## NCU08550 (BTB domain-containing protein), Neurospora crassa

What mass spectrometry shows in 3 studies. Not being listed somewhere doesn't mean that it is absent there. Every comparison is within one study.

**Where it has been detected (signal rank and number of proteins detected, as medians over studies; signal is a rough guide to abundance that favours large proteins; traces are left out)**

- cultured cells [#870 of 3200 (2 studies, 720 to 1000)]
- conidia [#1000 of 3600 (1 study)]
- mycelium [#1100 of 3600 (1 study)]